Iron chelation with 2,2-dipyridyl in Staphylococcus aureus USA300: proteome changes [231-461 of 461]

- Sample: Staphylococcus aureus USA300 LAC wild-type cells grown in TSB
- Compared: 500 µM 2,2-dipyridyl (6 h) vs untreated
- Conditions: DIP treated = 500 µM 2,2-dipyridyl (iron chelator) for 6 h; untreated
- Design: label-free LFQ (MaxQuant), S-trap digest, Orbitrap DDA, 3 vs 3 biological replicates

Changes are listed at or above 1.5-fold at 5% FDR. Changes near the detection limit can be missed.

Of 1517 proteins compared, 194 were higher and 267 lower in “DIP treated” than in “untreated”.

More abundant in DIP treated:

| Gene | Protein | Fold | Replicates agreeing |
| --- | --- | --- | --- |
| SAUSA300_0542 | Deoxynucleoside kinase family protein | 1.8x | 3/3 |
| SAUSA300_2295 | Uncharacterized protein | 1.8x | 3/3 |
| SAUSA300_2461 | Glyoxalase family protein | 1.8x | 3/3 |
| tcaR | Transcriptional regulator TcaR | 1.8x | 3/3 |
| cysK | Cysteine synthase | 1.8x | 3/3 |
| dapB | 4-hydroxy-tetrahydrodipicolinate reductase | 1.8x | 3/3 |
| clfB | Clumping factor B | 1.8x | 3/3 |
| rpsH | Small ribosomal subunit protein uS8 | 1.8x | 3/3 |
| copA | Copper-exporting P-type ATPase | 1.8x | 3/3 |
| SAUSA300_0215 | Isoprenylcysteine carboxyl methyltransferase family protein | 1.8x | 3/3 |
| SAUSA300_0208 | Putative maltose ABC transporter, ATP-binding protein | 1.7x | 3/3 |
| SAUSA300_1683 | Chorismate mutase/phospho-2-dehydro-3-deoxyheptonate aldolase | 1.7x | 3/3 |
| SAUSA300_0740 | HD domain-containing protein | 1.7x | 3/3 |
| SAUSA300_0789 | Putative thioredoxin | 1.7x | 3/3 |
| SAUSA300_0620 | ABC transporter ATP-binding protein | 1.7x | 3/3 |
| SAUSA300_0540 | HAD-superfamily hydrolase, subfamily IA, variant 1 | 1.7x | 3/3 |
| SAUSA300_1458 | Glyoxalase family protein | 1.7x | 3/3 |
| SAUSA300_0592 | HD domain-containing protein | 1.7x | 3/3 |
| SAUSA300_0067 | Universal stress protein family | 1.7x | 3/3 |
| SAUSA300_0985 | Glutaredoxin domain-containing protein | 1.7x | 2/2 |
| mscL | Large-conductance mechanosensitive channel | 1.7x | 3/3 |
| SAUSA300_0129 | Acetoin(diacetyl) reductase | 1.7x | 3/3 |
| SAUSA300_2350 | Activator of Hsp90 ATPase homologue 1/2-like C-terminal domain-containing protein | 1.7x | 3/3 |
| SAUSA300_0593 | Cytosolic protein | 1.7x | 3/3 |
| SAUSA300_0992 | Putative lipoprotein | 1.6x | 3/3 |
| pepS | Aminopeptidase PepS | 1.6x | 3/3 |
| SAUSA300_1976 | Probable succinyl-diaminopimelate desuccinylase | 1.6x | 3/3 |
| panB | 3-methyl-2-oxobutanoate hydroxymethyltransferase | 1.6x | 3/3 |
| SAUSA300_0136 | Cell wall surface anchor family protein | 1.6x | 3/3 |
| copZ | Copper chaperone CopZ | 1.6x | 3/3 |
| trkA | Potassium uptake protein | 1.6x | 3/3 |
| SAUSA300_1665 | GAF domain-containing protein | 1.6x | 3/3 |
| SAUSA300_0591 | Acetyltransferase, GNAT family | 1.6x | 3/3 |
| SAUSA300_0958 | Transcriptional regulator | 1.6x | 3/3 |
| sbi | Immunoglobulin-binding protein Sbi | 1.6x | 3/3 |
| SAUSA300_0577 | Putative transcriptional regulator | 1.6x | 3/3 |
| SAUSA300_0178 | DUF2294 domain-containing protein | 1.6x | 3/3 |
| SAUSA300_2474 | Thioredoxin domain-containing protein | 1.6x | 3/3 |
| SAUSA300_1326 | Putative cell wall enzyme EbsB | 1.6x | 3/3 |
| nagB | Glucosamine-6-phosphate deaminase | 1.6x | 3/3 |
| lysA | Diaminopimelate decarboxylase | 1.6x | 3/3 |
| SAUSA300_0307 | 5-nucleotidase, lipoprotein e(P4) family | 1.6x | 3/3 |
| msrA | Peptide methionine sulfoxide reductase MsrA | 1.6x | 3/3 |
| SAUSA300_2005 | t(6)A37 threonylcarbamoyladenosine biosynthesis protein TsaE | 1.6x | 3/3 |
| mfd | Transcription-repair-coupling factor | 1.6x | 3/3 |
| SAUSA300_0343 | Acetyltransferase, GNAT family | 1.6x | 3/3 |
| aldA2 | Aldehyde dehydrogenase | 1.6x | 3/3 |
| SAUSA300_1720 | LYZ2 domain-containing protein | 1.6x | 3/3 |
| SAUSA300_0406 | Putative restriction/modification system specificity protein | 1.6x | 3/3 |
| rpsT | Small ribosomal subunit protein bS20 | 1.6x | 3/3 |
| moaC | Cyclic pyranopterin monophosphate synthase | 1.6x | 3/3 |
| SAUSA300_0732 | YigZ family protein | 1.6x | 3/3 |
| rplQ | Large ribosomal subunit protein bL17 | 1.6x | 3/3 |
| SAUSA300_1184 | Thiamine_BP domain-containing protein | 1.6x | 3/3 |
| ptpA | Low molecular weight protein-tyrosine-phosphatase PtpA | 1.6x | 3/3 |
| dapA | 4-hydroxy-tetrahydrodipicolinate synthase | 1.5x | 3/3 |
| SAUSA300_1859 | HotDog ACOT-type domain-containing protein | 1.5x | 3/3 |
| trxB | Thioredoxin reductase | 1.5x | 3/3 |
| trxA | Thioredoxin | 1.5x | 3/3 |
| lyrA | Lysostaphin resistance protein A | 1.5x | 3/3 |
| guaB | Inosine-5'-monophosphate dehydrogenase | 1.5x | 3/3 |
| SAUSA300_0200 | Peptide ABC transporter, ATP-binding protein | 1.5x | 3/3 |
| SAUSA300_0956 | GCN5-related N-acetyltransferase | 1.5x | 3/3 |
| asd | Aspartate-semialdehyde dehydrogenase | 1.5x | 3/3 |
| SAUSA300_0460 | Protein from nitrogen regulatory protein P-II (GLNB) family | 1.5x | 3/3 |
| sdrD | Serine-aspartate repeat-containing protein D | 1.5x | 3/3 |
| SAUSA300_0704 | ABC transporter, ATP-binding protein | 1.5x | 3/3 |
| SAUSA300_0882 | YbhB/YbcL family Raf kinase inhibitor-like protein | 1.5x | 3/3 |
| SAUSA300_0107 | Na/Pi cotransporter family protein | 1.5x | 3/3 |
| rpsK | Small ribosomal subunit protein uS11 | 1.5x | 3/3 |
| rplL | Large ribosomal subunit protein bL12 | 1.5x | 3/3 |
| perR | Peroxide-responsive repressor PerR | 1.5x | 3/3 |
| SAUSA300_1787 | HIT family protein | 1.5x | 3/3 |
| SAUSA300_0952 | Aminotransferase | 1.5x | 3/3 |
| rex | Redox-sensing transcriptional repressor Rex | 1.5x | 3/3 |
| hisC | Histidinol-phosphate aminotransferase | 1.5x | 3/3 |
| SAUSA300_2093 | DUF393 domain-containing protein | 1.5x | 3/3 |
| SAUSA300_0709 | Putative 5(3)-deoxyribonucleotidase | 1.5x | 3/3 |
| sodA | Superoxide dismutase [Mn/Fe] 1 | 1.5x | 3/3 |
| SAUSA300_2576 | Phosphotransferase system, fructose-specific IIABC component | 1.5x | 3/3 |
| SAUSA300_2643 | Putative chromosome partioning protein, ParB family | 1.5x | 3/3 |
| SAUSA300_0437 | Lipoprotein | 1.5x | 3/3 |
| SAUSA300_0362 | Mechanosensitive ion channel family protein | 1.5x | 3/3 |

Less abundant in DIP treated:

| Gene | Protein name | Fold | Replicates agreeing |
| --- | --- | --- | --- |
| SAUSA300_1510 | 5-formyltetrahydrofolate cyclo-ligase | 2.7x | 2/2 |
| fhs | Formate--tetrahydrofolate ligase | 2.6x | 3/3 |
| crtM | 4,4'-diapophytoene synthase | 2.6x | 3/3 |
| purS | Phosphoribosylformylglycinamidine synthase subunit PurS | 2.6x | 3/3 |
| ddh | D-lactate dehydrogenase | 2.6x | 3/3 |
| recG | ATP-dependent DNA helicase RecG | 2.6x | 2/2 |
| SAUSA300_0658 | Transcriptional regulator, LysR family | 2.6x | 3/3 |
| tdcB | L-threonine dehydratase catabolic TdcB | 2.5x | 3/3 |
| dps | General stress protein 20U | 2.5x | 3/3 |
| SAUSA300_0027 | DUF3883 domain-containing protein | 2.5x | 3/3 |
| SAUSA300_0097 | AAA_12 domain-containing protein | 2.5x | 3/3 |
| gcvT | Aminomethyltransferase | 2.5x | 3/3 |
| SAUSA300_2517 | Amidohydrolase family protein | 2.5x | 3/3 |
| serS | Serine--tRNA ligase | 2.5x | 3/3 |
| pyrR | Bifunctional protein PyrR | 2.5x | 3/3 |
| modA | Molybdenum ABC transporter, molybdenum-binding protein ModA | 2.4x | 3/3 |
| mtlF | PTS system mannitol-specific EIICB component | 2.4x | 3/3 |
| pdp | Pyrimidine-nucleoside phosphorylase | 2.4x | 3/3 |
| SAUSA300_2529 | 3-dmu-9_3-mt domain-containing protein | 2.4x | 3/3 |
| SAUSA300_2132 | UPF0457 protein SAUSA300_2132 | 2.4x | 3/3 |
| uhpT | Hexose phosphate transport protein | 2.4x | 3/3 |
| pyrE | Orotate phosphoribosyltransferase | 2.4x | 3/3 |
| SAUSA300_0320 | Triacylglycerol lipase | 2.4x | 3/3 |
| SAUSA300_0419 | Uncharacterized lipoprotein SAUSA300_0419 | 2.3x | 3/3 |
| SAUSA300_0247 | Putative teichoic acid biosynthesis protein B | 2.3x | 3/3 |
| SAUSA300_0234 | Nitric oxide dioxygenase | 2.3x | 3/3 |
| mvaD | Diphosphomevalonate decarboxylase | 2.3x | 3/3 |
| SAUSA300_2264 | Phosphosugar-binding transcriptional regulator, RpiR family | 2.3x | 3/3 |
| fapR | Transcription factor FapR | 2.3x | 3/3 |
| ilvD | Dihydroxy-acid dehydratase | 2.3x | 2/2 |
| fbp | Fructose-1,6-bisphosphatase class 3 | 2.2x | 3/3 |
| SAUSA300_0331 | PTS EIIB type-2 domain-containing protein | 2.2x | 3/3 |
| SAUSA300_2462 | Putative NAD(P)H nitroreductase SAUSA300_2462 | 2.2x | 3/3 |
| SAUSA300_2236 | Acyl-CoA dehydrogenase | 2.2x | 3/3 |
| SAUSA300_0844 | Type II NADH:quinone oxidoreductase | 2.2x | 3/3 |
| phoP | Alkaline phosphatase synthesis transcriptional regulatory protein PhoP | 2.2x | 3/3 |
| mtlD | Mannitol-1-phosphate 5-dehydrogenase | 2.2x | 3/3 |
| qoxC | Probable quinol oxidase subunit 3 | 2.2x | 3/3 |
| folD | Bifunctional protein FolD | 2.2x | 3/3 |
| SAUSA300_0712 | Amino acid/peptide transporter (Peptide:H+ symporter) | 2.2x | 3/3 |
| SAUSA300_0783 | Phosphoglycerate mutase family protein | 2.1x | 3/3 |
| fadD | Acyl-CoA dehydrogenase FadD | 2.1x | 3/3 |
| crtP | 4,4'-diaponeurosporene oxygenase | 2.1x | 3/3 |
| glcB | PTS system glucoside-specific EIICBA component | 2.1x | 3/3 |
| xerD | Tyrosine recombinase XerD | 2.1x | 3/3 |
| isaB | Immunodominant staphylococcal antigen B | 2.1x | 3/3 |
| xerC | Tyrosine recombinase XerC | 2.1x | 2/2 |
| SAUSA300_2339 | GAF domain-containing protein | 2x | 3/3 |
| SAUSA300_1070 | Acetyltransferase, GNAT family | 2x | 3/3 |
| fumC | Fumarate hydratase class II | 2x | 3/3 |
| SAUSA300_2103 | ABC transporter, ATP-binding protein | 2x | 3/3 |
| SAUSA300_0308 | ABC transporter, permease protein | 2x | 3/3 |
| gcvPB | Probable glycine dehydrogenase (decarboxylating) subunit 2 | 2x | 3/3 |
| SAUSA300_0055 | Alcohol dehydrogenase | 2x | 3/3 |
| SAUSA300_2163 | Uncharacterized hydrolase SAUSA300_2163 | 2x | 3/3 |
| SAUSA300_2125 | Iron-sulfur cluster carrier protein | 2x | 3/3 |
| SAUSA300_2592 | DoxX family protein | 2x | 3/3 |
| SAUSA300_0128 | Uncharacterized protein | 1.9x | 3/3 |
| SAUSA300_1975 | Uncharacterized leukocidin-like protein 2 | 1.9x | 3/3 |
| divIB | Cell division protein DivIB | 1.9x | 3/3 |
| SAUSA300_0767 | Uncharacterized protein | 1.9x | 3/3 |
| glmU | Bifunctional protein GlmU | 1.9x | 3/3 |
| SAUSA300_1974 | Uncharacterized leukocidin-like protein 1 | 1.9x | 3/3 |
| SAUSA300_0355 | Probable acetyl-CoA acyltransferase | 1.9x | 3/3 |
| SAUSA300_pUSA010001 | Replication protein | 1.9x | 3/3 |
| SAUSA300_0266 | Uncharacterized protein | 1.9x | 3/3 |
| SAUSA300_0679 | PPC domain-containing protein | 1.9x | 3/3 |
| srrB | Sensor protein SrrB | 1.9x | 3/3 |
| SAUSA300_1970 | Putative exonuclease | 1.9x | 3/3 |
| SAUSA300_1440 | Uncharacterized protein | 1.8x | 3/3 |
| coaW | Type II pantothenate kinase | 1.8x | 3/3 |
| spoVG | Putative septation protein SpoVG | 1.8x | 3/3 |
| ilvA | L-threonine dehydratase biosynthetic IlvA | 1.8x | 3/3 |
| SAUSA300_1214 | Beta_elim_lyase domain-containing protein | 1.8x | 3/3 |
| hemC | Porphobilinogen deaminase | 1.8x | 3/3 |
| SAUSA300_0589 | Aldo/keto reductase family protein | 1.8x | 3/3 |
| SAUSA300_1667 | Putative glycerophosphoryl diester phosphodiesterase | 1.8x | 3/3 |
| SAUSA300_1261 | Putative glutamyl aminopeptidase | 1.8x | 3/3 |
| SAUSA300_2083 | Acetyltransferase, GNAT family | 1.8x | 3/3 |
| rbsK | Ribokinase | 1.8x | 3/3 |
| SAUSA300_1864 | Putative membrane protein | 1.8x | 3/3 |
| uvrB | UvrABC system protein B | 1.8x | 3/3 |
| SAUSA300_1505 | Lactamase_B domain-containing protein | 1.8x | 3/3 |
| gcvH | Glycine cleavage system H protein | 1.8x | 3/3 |
| murD | UDP-N-acetylmuramoylalanine--D-glutamate ligase | 1.8x | 3/3 |
| gcvPA | Probable glycine dehydrogenase (decarboxylating) subunit 1 | 1.8x | 3/3 |
| ltaS | Lipoteichoic acid synthase | 1.8x | 3/3 |
| mtlA | Mannitol-specific phosphotransferase enzyme IIA component | 1.8x | 3/3 |
| tetR | Biofilm operon icaADBC HTH-type negative transcriptional regulator IcaR | 1.8x | 3/3 |
| SAUSA300_0939 | Glycosyl transferase, group 1 family protein | 1.8x | 3/3 |
| SAUSA300_0174 | ABC transporter domain-containing protein | 1.8x | 3/3 |
| SAUSA300_0580 | DUF443 domain-containing protein | 1.7x | 3/3 |
| SAUSA300_2287 | Putative membrane protein | 1.7x | 3/3 |
| SAUSA300_0665 | Acetyltransferase, GNAT family | 1.7x | 2/2 |
| moeA | Molybdopterin molybdenumtransferase | 1.7x | 3/3 |
| SAUSA300_2275 | Oxidoreductase, short chain dehydrogenase/reductase family | 1.7x | 3/3 |
| SAUSA300_2587 | Accessory secretory protein Asp1 | 1.7x | 3/3 |
| SAUSA300_0172 | Uncharacterized protein | 1.7x | 3/3 |
| phoR | Sensor protein kinase WalK | 1.7x | 3/3 |
| SAUSA300_0579 | LXG domain-containing protein | 1.7x | 3/3 |
| arcB | Ornithine carbamoyltransferase | 1.7x | 3/3 |
| malR | Maltose operon transcriptional repressor | 1.7x | 3/3 |
| SAUSA300_2525 | Fructosamine kinase family protein | 1.7x | 3/3 |
| moaB | Molybdenum cofactor biosynthesis protein B | 1.7x | 3/3 |
| lip | Triacylglycerol lipase | 1.7x | 3/3 |
| hemB | Delta-aminolevulinic acid dehydratase | 1.7x | 3/3 |
| deoC | Deoxyribose-phosphate aldolase | 1.7x | 3/3 |
| SAUSA300_0677 | Putative deoxyribodipyrimidine photolyase | 1.7x | 3/3 |
| rnc | Ribonuclease 3 | 1.7x | 3/3 |
| SAUSA300_1687 | FtsK/SpoIIIE family protein | 1.7x | 3/3 |
| glpF | Glycerol uptake facilitator | 1.7x | 3/3 |
| nanE | Putative N-acetylmannosamine-6-phosphate 2-epimerase | 1.7x | 3/3 |
| sraP | Serine-rich adhesin for platelets | 1.7x | 3/3 |
| SAUSA300_2068 | UPF0340 protein SAUSA300_2068 | 1.7x | 3/3 |
| SAUSA300_2377 | Glycerate kinase | 1.6x | 3/3 |
| SAUSA300_1698 | YtxH domain-containing protein | 1.6x | 3/3 |
| SAUSA300_1716 | NAD_binding_9 domain-containing protein | 1.6x | 3/3 |
| opuD | Glycine betaine transporter opuD | 1.6x | 3/3 |
| prs | Ribose-phosphate pyrophosphokinase | 1.6x | 3/3 |
| SAUSA300_0330 | Putative transport protein SgaT | 1.6x | 2/2 |
| hslU | ATP-dependent protease ATPase subunit HslU | 1.6x | 3/3 |
| SAUSA300_0538 | Uncharacterized epimerase/dehydratase SAUSA300_0538 | 1.6x | 3/3 |
| rny | Ribonuclease Y | 1.6x | 3/3 |
| SAUSA300_0825 | Probable nitronate monooxygenase | 1.6x | 3/3 |
| SAUSA300_1728 | Oxidoreductase, aldo/keto reductase family | 1.6x | 3/3 |
| SAUSA300_0022 | YycH protein | 1.6x | 3/3 |
| SAUSA300_2097 | NAD(P)-bd_dom domain-containing protein | 1.6x | 3/3 |
| SAUSA300_2378 | Uncharacterized protein | 1.6x | 3/3 |
| uvrA | UvrABC system protein A | 1.6x | 3/3 |
| ssb | Single-stranded DNA-binding protein | 1.6x | 3/3 |
| pyrG | CTP synthase | 1.6x | 3/3 |
| SAUSA300_0535 | Putative pyridoxal phosphate-dependent acyltransferase | 1.6x | 3/3 |
| hemL1 | Glutamate-1-semialdehyde 2,1-aminomutase 1 | 1.6x | 3/3 |
| SAUSA300_2446 | RelA_SpoT domain-containing protein | 1.6x | 3/3 |
| cinA | Putative competence-damage inducible protein | 1.6x | 3/3 |
| murC | UDP-N-acetylmuramate--L-alanine ligase | 1.5x | 3/3 |
| hsdR | Type I restriction enzyme R Protein | 1.5x | 3/3 |
| gyrB | DNA gyrase subunit B | 1.5x | 3/3 |
| SAUSA300_1456 | Alpha-amylase | 1.5x | 3/3 |
| SAUSA300_1460 | Peptidase, M20/M25/M40 family | 1.5x | 3/3 |
| SAUSA300_1908 | Uncharacterized protein | 1.5x | 3/3 |
| ipdC | Indole-3-pyruvate decarboxylase | 1.5x | 3/3 |
| nagA | N-acetylglucosamine-6-phosphate deacetylase | 1.5x | 3/3 |
| SAUSA300_1523 | Putative pyruvate, phosphate dikinase regulatory protein | 1.5x | 3/3 |
| ptsG | PTS system glucose-specific EIICBA component | 1.5x | 3/3 |
| glpK | Glycerol kinase | 1.5x | 3/3 |
| atpF | ATP synthase subunit b | 1.5x | 3/3 |
| SAUSA300_0176 | ABC transporter, permease protein | 1.5x | 3/3 |